**Oryza sativa Os02g0643500, Os02g0643500 protein [Q6H667]**

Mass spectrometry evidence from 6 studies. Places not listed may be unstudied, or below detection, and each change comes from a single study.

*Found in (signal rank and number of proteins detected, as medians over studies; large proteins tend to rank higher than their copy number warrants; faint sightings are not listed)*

* shoot (Oryza sativa with Rhizoctonia solani); #1200 of 4300 (1 study)
* shoot; #1200 of 4300 (1 study)
* seedling; #1500 of 4200 (1 study)
* leaf; #2700 of 7700 (4 studies, 430 to 5200)